Title: PBN1 Protein PBN1 in Saccharomyces cerevisiae

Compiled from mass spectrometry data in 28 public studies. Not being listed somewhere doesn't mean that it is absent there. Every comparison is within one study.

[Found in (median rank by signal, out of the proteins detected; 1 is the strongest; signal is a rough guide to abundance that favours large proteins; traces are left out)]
* meiotic cells: no. 1300 of 2600 (1 study)
* cultured cells: no. 2300 of 3900 (22 studies, middle half 1800 to 2600)

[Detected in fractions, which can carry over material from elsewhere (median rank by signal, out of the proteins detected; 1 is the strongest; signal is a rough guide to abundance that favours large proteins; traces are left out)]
* cultured cells, ER membranes, Elo3 immunoisolation: no. 100 of 2100 (1 study)
* cultured cells, ER membranes, Rtn1 immunoisolation: no. 220 of 1600 (1 study)
* cultured cells, vacuolar membrane: no. 360 of 2600 (1 study)
* cultured cells, carbonate-washed membranes: no. 690 of 2900 (1 study)
* cultured cells, 6,000 g pellet: no. 1100 of 4000 (1 study)

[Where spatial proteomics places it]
* endoplasmic reticulum: yeast cells

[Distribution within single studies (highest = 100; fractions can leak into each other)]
* fractions of cultured cells: ER membranes, Rtn1 immunoisolation 100, carbonate-washed membranes 20, crude membranes 8, whole 3
* fractions of cultured cells: 6,000 g pellet 100, 3,000 g pellet 84, 1,000 g pellet 80, 12,000 g pellet 44, down to 24,000 g pellet 5

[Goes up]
* haploid Saccharomyces cerevisiae cells grown in SCD medium; prior heat shock vs no heat shock, 1 h glucose starvation with antimycin A: 1.5× (n=4)

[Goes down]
* clarified lysate of Saccharomyces cerevisiae BY4742 cells from log-phase culture; desiccated and rehydrated soluble fraction vs total lysate: 3.9× (n=3)

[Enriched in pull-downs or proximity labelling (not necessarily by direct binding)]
* cobalt-affinity pull-downs from UV-irradiated Saccharomyces cerevisiae W303 cells; His-Hsc82 pull-down vs untagged strain pull-down: quantified only in His-Hsc82 WT (n=3)

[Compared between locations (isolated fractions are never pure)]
* Saccharomyces cerevisiae cells expressing Elo3 bait grown in SCD complete medium; Elo3-isolated ER membranes vs whole cell lysate: 50× higher (n=3)
* Saccharomyces cerevisiae cells expressing Rtn1 bait grown in SCD complete medium; Rtn1-isolated ER membranes vs whole cell lysate: 61× higher (n=3)